Title: Cystathionine beta-synthase (Cbs), Drosophila melanogaster

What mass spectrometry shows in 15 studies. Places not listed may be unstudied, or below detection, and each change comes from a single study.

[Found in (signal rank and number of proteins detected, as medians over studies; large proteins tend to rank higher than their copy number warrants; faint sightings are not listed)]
- embryo: no. 300 of 1600 (1 study)
- S2 cells: no. 540 of 1400 (1 study)
- S2 cells (Drosophila melanogaster with Cricket paralysis virus): no. 570 of 1400 (1 study)
- larva: no. 1200 of 5100 (2 studies, 630 to 1800)
- midgut: no. 760 of 1900 (2 studies, 240 to 1300)
- prepupa: no. 1500 of 6900 (1 study)
- testis: no. 1800 of 5700 (1 study)
- S2R+ cells: no. 1600 of 4200 (1 study)
- head: no. 1900 of 5300 (3 studies, 1200 to 3200)
- whole body: no. 2100 of 4900 (2 studies, 1200 to 3000)

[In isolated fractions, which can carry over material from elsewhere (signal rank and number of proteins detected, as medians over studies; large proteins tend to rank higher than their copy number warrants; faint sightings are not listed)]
- L2-4 cells, cytoplasm: no. 640 of 3300 (1 study)

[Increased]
- whole third instar Drosophila melanogaster larvae | heterozygous dilp1 mutation vs mtDNA mutator alone | 1.5x (n=4)

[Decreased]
- fat body of third instar Drosophila melanogaster larvae | POLγ exonuclease-deficient mtDNA mutator vs tamas wild-type control | 1.8x (n=4)
- whole third instar Drosophila melanogaster larvae | POLγ exonuclease-deficient mtDNA mutator vs tamas wild-type control | 1.7x (n=4)

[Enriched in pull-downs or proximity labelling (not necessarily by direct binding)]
- NeutrAvidin pull-downs of biotinylated proteins from fat body of Drosophila melanogaster larvae 6 h after wing imaginal disc ablation | cytosolic V5-TurboID vs lacZ without TurboID | quantified only in cytosolic V5-TurboID (n=3)
- streptavidin pull-downs of biotinylated proteins from flies with pan-neuronal expression of TurboID-Rab2 | active TurboID-Rab2 Q65L vs inactive TurboID-Rab2 S20N | 3.9x (n=4)